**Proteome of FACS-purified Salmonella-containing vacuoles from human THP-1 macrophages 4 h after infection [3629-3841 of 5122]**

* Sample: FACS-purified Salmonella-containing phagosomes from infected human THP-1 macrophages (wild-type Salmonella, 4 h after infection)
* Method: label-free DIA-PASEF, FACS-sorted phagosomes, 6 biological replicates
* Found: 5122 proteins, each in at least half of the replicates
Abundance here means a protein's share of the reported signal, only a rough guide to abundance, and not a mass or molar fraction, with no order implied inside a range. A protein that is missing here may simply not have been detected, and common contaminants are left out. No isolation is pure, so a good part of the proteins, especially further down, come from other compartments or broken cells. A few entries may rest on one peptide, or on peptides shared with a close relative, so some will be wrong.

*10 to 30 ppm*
Symbol	Accession	Protein	Organism	Usual location
ABCC4	O15439	ATP-binding cassette sub-family C member 4	Homo sapiens	basolateral cell membrane and apical cell membrane
AHCYL1	O43865	S-adenosylhomocysteine hydrolase-like protein 1	Homo sapiens	endoplasmic reticulum and cytoplasm
AKR1A1	P14550	Aldo-keto reductase family 1 member A1	Homo sapiens	cytoplasm and cytosol
ALDOC	P09972	Fructose-bisphosphate aldolase C	Homo sapiens	
AMY1B/AMY1C/AMY1A	P0DTE7	Alpha-amylase 1B	Homo sapiens	secreted
ANKRD44	Q8N8A2	Serine/threonine-protein phosphatase 6 regulatory ankyrin repeat subunit B	Homo sapiens	
AP1S1	P61966	AP-1 complex subunit sigma-1A	Homo sapiens	Golgi and cytoplasmic vesicle membrane
APEX1	P27695	DNA repair nuclease/redox regulator APEX1	Homo sapiens	nucleus and nucleolus
apt	A0A0H3NA44	Adenine phosphoribosyltransferase	Salmonella enterica	
ARHGEF11	O15085	Rho guanine nucleotide exchange factor 11	Homo sapiens	cytoplasm and membrane
ARHGEF40	Q8TER5	Rho guanine nucleotide exchange factor 40	Homo sapiens	cytoplasm
artP	A0A0H3NA09	Arginine ABC transporter ATP-binding protein ArtP	Salmonella enterica	
ASCC3	Q8N3C0	Activating signal cointegrator 1 complex subunit 3	Homo sapiens	nucleus and cytoplasm
ATG7	O95352	Ubiquitin-like modifier-activating enzyme ATG7	Homo sapiens	cytoplasm and preautophagosomal structure
ATL1	Q8WXF7	Atlastin-1	Homo sapiens	endoplasmic reticulum and Golgi
ATP11B	Q9Y2G3	Phospholipid-transporting ATPase IF	Homo sapiens	recycling endosome membrane and early endosome
basR	A0A0H3NKK4	Two-component response regulator	Salmonella enterica	
BBC3	Q9BXH1	Bcl-2-binding component 3, isoforms 1/2	Homo sapiens	mitochondrion
BYSL	Q13895	Bystin	Homo sapiens	cytoplasm and nucleus
C11orf98	E9PRG8	Uncharacterized protein C11orf98	Homo sapiens	
C3	P01024	Complement C3	Homo sapiens	secreted and cell surface
C3AR1	Q16581	C3a anaphylatoxin chemotactic receptor	Homo sapiens	cell membrane
CAPN2	P17655	Calpain-2 catalytic subunit	Homo sapiens	cytoplasm and cell membrane
CBX3	Q13185	Chromobox protein homolog 3	Homo sapiens	nucleus
CCDC22	O60826	Coiled-coil domain-containing protein 22	Homo sapiens	endosome and cytoplasm
CDK6	Q00534	Cyclin-dependent kinase 6	Homo sapiens	cytoplasm and nucleus
CEACAM6	P40199	Cell adhesion molecule CEACAM6	Homo sapiens	cell membrane and apical cell membrane
CHMP5	Q9NZZ3	Charged multivesicular body protein 5	Homo sapiens	cytoplasm and cytosol
CLN5	O75503	Bis(monoacylglycero)phosphate synthase CLN5	Homo sapiens	lysosome and membrane
CNEP1R1	Q8N9A8	Nuclear envelope phosphatase-regulatory subunit 1	Homo sapiens	nucleus and cytoplasm
CNNM4	Q6P4Q7	Metal transporter CNNM4	Homo sapiens	cell membrane
CNOT6L	Q96LI5	CCR4-NOT transcription complex subunit 6-like	Homo sapiens	cytoplasm and nucleus
CNOT7	Q9UIV1	CCR4-NOT transcription complex subunit 7	Homo sapiens	nucleus and cytoplasm
CRACR2A	Q9BSW2	EF-hand calcium-binding domain-containing protein 4B	Homo sapiens	cytoplasm and cytoskeleton
CSNK1D	P48730	Casein kinase I isoform delta	Homo sapiens	cytoplasm and nucleus
DDX39A	O00148	ATP-dependent RNA helicase DDX39A	Homo sapiens	nucleus and cytoplasm
DDX46	Q7L014	Probable ATP-dependent RNA helicase DDX46	Homo sapiens	nucleus and cajal body
DDX56	Q9NY93	Probable ATP-dependent RNA helicase DDX56	Homo sapiens	nucleus and nucleolus
DHRS3	O75911	Short-chain dehydrogenase/reductase 3	Homo sapiens	membrane
DLG1	Q12959	Disks large homolog 1	Homo sapiens	cell membrane and basolateral cell membrane
DNAJA2	O60884	DnaJ homolog subfamily A member 2	Homo sapiens	membrane
DNAJB6	O75190	DnaJ homolog subfamily B member 6	Homo sapiens	cytoplasm and perinuclear region
DNAJC30	Q96LL9	DnaJ homolog subfamily C member 30, mitochondrial	Homo sapiens	mitochondrion
DNAJC7	Q99615	DnaJ homolog subfamily C member 7	Homo sapiens	cytoplasm and nucleus
DYNC1LI1	Q9Y6G9	Cytoplasmic dynein 1 light intermediate chain 1	Homo sapiens	cytoplasm and chromosome
EBNA1BP2	Q99848	Probable rRNA-processing protein EBP2	Homo sapiens	nucleus and nucleolus
EHD1	Q9H4M9	EH domain-containing protein 1	Homo sapiens	recycling endosome membrane and early endosome membrane
EIF2AK3	Q9NZJ5	Eukaryotic translation initiation factor 2-alpha kinase 3	Homo sapiens	endoplasmic reticulum
EIF3D	O15371	Eukaryotic translation initiation factor 3 subunit D	Homo sapiens	cytoplasm
EIF3I	Q13347	Eukaryotic translation initiation factor 3 subunit I	Homo sapiens	cytoplasm
EIF5A	P63241	Eukaryotic translation initiation factor 5A-1	Homo sapiens	cytoplasm and nucleus
EXOC6	Q8TAG9	Exocyst complex component 6	Homo sapiens	cytoplasm and perinuclear region
EXOSC2	Q13868	Exosome complex component RRP4	Homo sapiens	cytoplasm and nucleus
EXOSC5	Q9NQT4	Exosome complex component RRP46	Homo sapiens	nucleus and nucleolus
EXTL3	O43909	Exostosin-like 3	Homo sapiens	endoplasmic reticulum and Golgi
FADS3	Q9Y5Q0	Fatty acid desaturase 3	Homo sapiens	endoplasmic reticulum
FAM3A	P98173	Protein FAM3A	Homo sapiens	secreted
FHOD1	Q9Y613	FH1/FH2 domain-containing protein 1	Homo sapiens	cytoplasm and cytoskeleton
FMO4	P31512	Dimethylaniline monooxygenase [N-oxide-forming] 4	Homo sapiens	microsome membrane and endoplasmic reticulum
folB	A0A0H3NS32	7,8-dihydroneopterin aldolase	Salmonella enterica	
FRYL	O94915	Protein furry homolog-like	Homo sapiens	
FUBP3	Q96I24	Far upstream element-binding protein 3	Homo sapiens	nucleus
G1X09_21675	A0A0H3NXR8	Conserved hypothetical plasmid protein	Salmonella enterica	
galE	A0A0H3N9R0	UDP-glucose 4-epimerase	Salmonella enterica	
glgB	A0A0H3NIR2	1,4-alpha-glucan branching enzyme GlgB	Salmonella enterica	
GLRX3	O76003	Glutaredoxin-3	Homo sapiens	cytoplasm and cytosol
gltX	A0A0H3NDZ2	Glutamate--tRNA ligase	Salmonella enterica	
GNPDA1	P46926	Glucosamine-6-phosphate deaminase 1	Homo sapiens	cytoplasm
GPR180	Q86V85	Integral membrane protein GPR180	Homo sapiens	membrane
greA	A0A0H3NM83	Transcription elongation factor GreA	Salmonella enterica	
GTPBP2	Q9BX10	GTP-binding protein 2	Homo sapiens	
gyrB	A0A0H3NHP0	DNA gyrase subunit B	Salmonella enterica	
HACD4	Q5VWC8	Very-long-chain (3R)-3-hydroxyacyl-CoA dehydratase 4	Homo sapiens	endoplasmic reticulum
HCFC1	P51610	Host cell factor 1	Homo sapiens	cytoplasm and nucleus
hemY	A0A0H3NUE5	Porphyrin biosynthetic protein	Salmonella enterica	
HERC2	O95714	E3 ubiquitin-protein ligase HERC2	Homo sapiens	cytoplasm and cytoskeleton
HERC5	Q9UII4	E3 ISG15--protein ligase HERC5	Homo sapiens	cytoplasm and perinuclear region
HNRNPAB	Q99729	Heterogeneous nuclear ribonucleoprotein A/B	Homo sapiens	nucleus and cytoplasm
HNRNPH3	P31942	Heterogeneous nuclear ribonucleoprotein H3	Homo sapiens	nucleus
HSPA4L	O95757	Heat shock 70 kDa protein 4L	Homo sapiens	cytoplasm and nucleus
IFI27	P40305	Interferon alpha-inducible protein 27, mitochondrial	Homo sapiens	mitochondrion and nucleus
IFIT1	P09914	Antiviral innate immune response effector IFIT1	Homo sapiens	cytoplasm
IMP3	Q9NV31	U3 small nucleolar ribonucleoprotein protein IMP3	Homo sapiens	nucleus and nucleolus
INPP5K	Q9BT40	Inositol polyphosphate 5-phosphatase K	Homo sapiens	endoplasmic reticulum and cytoplasm
INPPL1	O15357	Phosphatidylinositol 3,4,5-trisphosphate 5-phosphatase 2	Homo sapiens	cytoplasm and cytosol
JTB	O76095	Protein JTB	Homo sapiens	membrane and mitochondrion
KMO	O15229	Kynurenine 3-monooxygenase	Homo sapiens	mitochondrion
KPNA4	O00629	Importin subunit alpha-3	Homo sapiens	cytoplasm and nucleus
lamB	A0A0H3NKE1	Maltoporin	Salmonella enterica	
LAS1L	Q9Y4W2	Ribosomal biogenesis protein LAS1L	Homo sapiens	nucleus and nucleolus
LCP2	Q13094	Lymphocyte cytosolic protein 2	Homo sapiens	cytoplasm
LIG3	P49916	DNA ligase 3	Homo sapiens	mitochondrion and nucleus
LILRA6	Q6PI73	Leukocyte immunoglobulin-like receptor subfamily A member 6	Homo sapiens	membrane
LIN7A	O14910	Protein lin-7 homolog A	Homo sapiens	cell membrane and basolateral cell membrane
lolA	A0A0H3NJL5	Outer-membrane lipoprotein carrier protein	Salmonella enterica	
LPGAT1	Q92604	Acyl-CoA:lysophosphatidylglycerol acyltransferase 1	Homo sapiens	endoplasmic reticulum
LRRC47	Q8N1G4	Leucine-rich repeat-containing protein 47	Homo sapiens	
LSM3	P62310	U6 snRNA-associated Sm-like protein LSm3	Homo sapiens	nucleus
MAPT	P10636	Microtubule-associated protein tau	Homo sapiens	cytoplasm and cytosol
MATK	P42679	Megakaryocyte-associated tyrosine-protein kinase	Homo sapiens	cytoplasm and membrane
MICAL1	Q8TDZ2	[F-actin]-monooxygenase MICAL1	Homo sapiens	cytoplasm and cytoskeleton
MON1B	Q7L1V2	Vacuolar fusion protein MON1 homolog B	Homo sapiens	
MREG	Q8N565	Melanoregulin	Homo sapiens	apical cell membrane and melanosome membrane
mrp	A0A0H3NEV4	Iron-sulfur cluster carrier protein	Salmonella enterica	
MRTO4	Q9UKD2	mRNA turnover protein 4 homolog	Homo sapiens	nucleus and nucleolus
msbA	A0A0H3N9S6	Lipid A export ATP-binding/permease MsbA	Salmonella enterica	
murA	A0A0H3NI81	UDP-N-acetylglucosamine 1-carboxyvinyltransferase	Salmonella enterica	
nanA	A0A0H3NMA2	N-acetylneuraminate lyase	Salmonella enterica	
NCOA4	Q13772	Nuclear receptor coactivator 4	Homo sapiens	cytoplasmic vesicle and autophagosome
NEK7	Q8TDX7	Serine/threonine-protein kinase Nek7	Homo sapiens	nucleus and cytoplasm
NGRN	Q9NPE2	Neugrin	Homo sapiens	nucleus and secreted
NUP188	Q5SRE5	Nucleoporin NUP188	Homo sapiens	nucleus and nuclear pore complex
NUP50	Q9UKX7	Nuclear pore complex protein Nup50	Homo sapiens	nucleus and nuclear pore complex
NUP88	Q99567	Nuclear pore complex protein Nup88	Homo sapiens	nucleus and nuclear pore complex
NUTF2	P61970	Nuclear transport factor 2	Homo sapiens	cytoplasm and cytosol
orn	A0A0H3NJ10	Oligoribonuclease	Salmonella enterica	
oxyR	A0A0H3NV41	DNA-binding transcriptional regulator OxyR	Salmonella enterica	
PACC1	Q9H813	Proton-activated chloride channel	Homo sapiens	cell membrane
PAFAH1B1	P43034	Platelet-activating factor acetylhydrolase IB subunit beta	Homo sapiens	cytoplasm and cytoskeleton
parA	A0A0H3NXL4	Plasmid partition protein	Salmonella enterica	
PCNA	P12004	Proliferating cell nuclear antigen	Homo sapiens	nucleus
PCNT	O95613	Pericentrin	Homo sapiens	cytoplasm and cytoskeleton
pdxJ	A0A0H3NEE2	Pyridoxine 5'-phosphate synthase	Salmonella enterica	
PEDS1	A5PLL7	Plasmanylethanolamine desaturase 1	Homo sapiens	endoplasmic reticulum
PELP1	Q8IZL8	Proline-, glutamic acid- and leucine-rich protein 1	Homo sapiens	nucleus and nucleolus
PHYHIPL	Q96FC7	Phytanoyl-CoA hydroxylase-interacting protein-like	Homo sapiens	
PI4K2B	Q8TCG2	Phosphatidylinositol 4-kinase type 2-beta	Homo sapiens	cytoplasm and cytosol
PIEZO1	Q92508	Piezo-type mechanosensitive ion channel component 1	Homo sapiens	endoplasmic reticulum and cell membrane
PLA2G4C	Q9UP65	Cytosolic phospholipase A2 gamma	Homo sapiens	cell membrane and endoplasmic reticulum
PLEKHB2	Q96CS7	Pleckstrin homology domain-containing family B member 2	Homo sapiens	recycling endosome membrane
PMVK	Q15126	Phosphomevalonate kinase	Homo sapiens	cytoplasm and cytosol
pntB	A0A0H3NBE5	NAD(P) transhydrogenase subunit beta	Salmonella enterica	
POMGNT1	Q8WZA1	Protein O-linked-mannose beta-1,2-N-acetylglucosaminyltransferase 1	Homo sapiens	Golgi
ppiC	A0A0H3NJJ4	Peptidyl-prolyl cis-trans isomerase C	Salmonella enterica	
prgH	A0A0H3NL53	Type III secretion apparatus component	Salmonella enterica	
PRKD3	O94806	Serine/threonine-protein kinase D3	Homo sapiens	cytoplasm and membrane
PRMT5	O14744	Protein arginine N-methyltransferase 5	Homo sapiens	cytoplasm and nucleus
PRPF6	O94906	Pre-mRNA-processing factor 6	Homo sapiens	nucleus and nucleoplasm
PSAT1	Q9Y617	Phosphoserine aminotransferase	Homo sapiens	
purF	A0A0H3NDU2	Amidophosphoribosyltransferase	Salmonella enterica	
RAB39A	Q14964	Ras-related protein Rab-39A	Homo sapiens	cell membrane and cytoplasmic vesicle
RAB44	Q7Z6P3	Ras-related protein Rab-44	Homo sapiens	cell membrane
RASA2	Q15283	Ras GTPase-activating protein 2	Homo sapiens	cytoplasm and perinuclear region
RAVER1	Q8IY67	Ribonucleoprotein PTB-binding 1	Homo sapiens	nucleus and cytoplasm
RIF1	Q5UIP0	Telomere-associated protein RIF1	Homo sapiens	nucleus and chromosome
RNF185	Q96GF1	E3 ubiquitin-protein ligase RNF185	Homo sapiens	mitochondrion and endoplasmic reticulum
RNMT	O43148	mRNA cap guanine-N(7) methyltransferase	Homo sapiens	nucleus
ROCK1	Q13464	Rho-associated protein kinase 1	Homo sapiens	cytoplasm and cytoskeleton
RPL7L1	Q6DKI1	Ribosomal protein uL30-like	Homo sapiens	
rpoD	A0A0H3NS35	RNA polymerase sigma factor RpoD	Salmonella enterica	
rpoZ	A0A0H3NTT7	DNA-directed RNA polymerase subunit omega	Salmonella enterica	
RRS1	Q15050	Ribosome biogenesis regulatory protein homolog	Homo sapiens	nucleus and nucleolus
RSAD1	Q9HA92	Radical S-adenosyl methionine domain-containing protein 1, mitochondrial	Homo sapiens	mitochondrion
RTCA	O00442	RNA 3'-terminal phosphate cyclase	Homo sapiens	nucleus and nucleoplasm
SDC4	P31431	Syndecan-4	Homo sapiens	membrane and secreted
SDSL	Q96GA7	Serine dehydratase-like	Homo sapiens	
SERAC1	Q96JX3	Protein SERAC1	Homo sapiens	mitochondrion and endoplasmic reticulum
SERPINB1	P30740	Leukocyte elastase inhibitor	Homo sapiens	secreted and cytoplasm
SERPINB13	Q9UIV8	Serpin B13	Homo sapiens	cytoplasm
SERPINE1	P05121	Plasminogen activator inhibitor 1	Homo sapiens	secreted
SIDT2	Q8NBJ9	SID1 transmembrane family member 2	Homo sapiens	lysosome and cell membrane
SL1344_1873	A0A0H3NE08	Cell wall hydrolase	Salmonella enterica	
SLAMF7	Q9NQ25	SLAM family member 7	Homo sapiens	membrane
SLC25A36	Q96CQ1	Solute carrier family 25 member 36	Homo sapiens	mitochondrion
SLC26A6	Q9BXS9	Solute carrier family 26 member 6	Homo sapiens	cell membrane and apical cell membrane
SLC35C1	Q96A29	GDP-fucose transporter 1	Homo sapiens	Golgi
SMURF1	Q9HCE7	E3 ubiquitin-protein ligase SMURF1	Homo sapiens	cytoplasm and cell membrane
SNX14	Q9Y5W7	Sorting nexin-14	Homo sapiens	lysosome and late endosome membrane
sopA	A0A0H3NIK3	E3 ubiquitin-protein ligase SopA	Salmonella enterica	
srmB	A0A0H3NEM2	ATP-dependent RNA helicase SrmB	Salmonella enterica	
ssaJ	A0A0H3NG97	Lipoprotein	Salmonella enterica	
SSB	P05455	Lupus La protein	Homo sapiens	nucleus
STARD3	Q14849	StAR-related lipid transfer protein 3	Homo sapiens	late endosome membrane
SUPT16H	Q9Y5B9	FACT complex subunit SPT16	Homo sapiens	nucleus and chromosome
SYNE3	Q6ZMZ3	Nesprin-3	Homo sapiens	nucleus and rough endoplasmic reticulum
SYNPO2	Q9UMS6	Synaptopodin-2	Homo sapiens	nucleus and cytoplasm
talC	A0A0H3NK57	Fructose-6-phosphate aldolase	Salmonella enterica	
tatA	A0A0H3NHY1	Sec-independent protein translocase protein TatA	Salmonella enterica	
TBC1D20	Q96BZ9	TBC1 domain family member 20	Homo sapiens	membrane
TMEM131	Q92545	Transmembrane protein 131	Homo sapiens	membrane
TMEM168	Q9H0V1	Transmembrane protein 168	Homo sapiens	nucleus
TMEM245	Q9H330	Transmembrane protein 245	Homo sapiens	membrane
topA	A0A0H3NDG3	DNA topoisomerase 1	Salmonella enterica	
TOR2A	Q5JU69	Torsin-2A	Homo sapiens	endoplasmic reticulum
TRAF3IP3	Q9Y228	TRAF3-interacting JNK-activating modulator	Homo sapiens	cell membrane and Golgi
TXNIP	Q9H3M7	Thioredoxin-interacting protein	Homo sapiens	cytoplasm and nucleus
U2SURP	O15042	U2 snRNP-associated SURP motif-containing protein	Homo sapiens	nucleus
UBA6	A0AVT1	Ubiquitin-like modifier-activating enzyme 6	Homo sapiens	
UTP4	Q969X6	U3 small nucleolar RNA-associated protein 4 homolog	Homo sapiens	nucleus and nucleolus
uxuA	A0A0H3NRU4	Mannonate dehydratase	Salmonella enterica	
VANGL1	Q8TAA9	Vang-like protein 1	Homo sapiens	cell membrane
VMA12	Q8N511	Vacuolar ATPase assembly protein VMA12	Homo sapiens	cytoplasmic vesicle and copi-coated vesicle membrane
VPS37B	Q9H9H4	Vacuolar protein sorting-associated protein 37B	Homo sapiens	late endosome membrane
WASH3P/WASH2P	C4AMC7	Putative WAS protein family homolog 3	Homo sapiens	early endosome and early endosome membrane
XRCC1	P18887	DNA repair protein XRCC1	Homo sapiens	nucleus and chromosome
yaeD	A0A0H3NHM9	D,D-heptose 1,7-bisphosphate phosphatase	Salmonella enterica	
yaiE	A0A0H3N873	Pyrimidine/purine nucleoside phosphorylase	Salmonella enterica	
yaoF	A0A0H3NCB5	DUF333 domain-containing protein	Salmonella enterica	
YARS1	P54577	Tyrosine--tRNA ligase, cytoplasmic	Homo sapiens	cytoplasm and nucleus
ycfM	A0A0H3NC58	Penicillin-binding protein activator LpoB	Salmonella enterica	
yciK	A0A0H3NC52	Hypothetical oxidoreductase	Salmonella enterica	
yeaD	A0A0H3NAW7	Putative glucose-6-phosphate 1-epimerase	Salmonella enterica	
yfeY	A0A0H3NFM6	Hypothetical outer membrane lipoprotein	Salmonella enterica	
yfiD	A0A0H3NEL4	Autonomous glycyl radical cofactor	Salmonella enterica	
yfiF	A0A0H3NEM8	Hypothetical RNA methyltransferase	Salmonella enterica	
yggV	A0A0H3NFV9	dITP/XTP pyrophosphatase	Salmonella enterica	
yhbC	A0A0H3NGD0	Ribosome maturation factor RimP	Salmonella enterica	
yiaF	A0A0H3NIY2	DUF3053 domain-containing protein	Salmonella enterica	
yidA	A0A0H3NN77	Sugar-phosphatase	Salmonella enterica	
YIPF6	Q96EC8	Protein YIPF6	Homo sapiens	Golgi
yjeI	A0A0H3NVR8	Hypothetical membrane protein	Salmonella enterica	
ZDHHC5	Q9C0B5	Palmitoyltransferase ZDHHC5	Homo sapiens	cell membrane and synapse
ZNF207	O43670	BUB3-interacting and GLEBS motif-containing protein ZNF207	Homo sapiens	nucleus and chromosome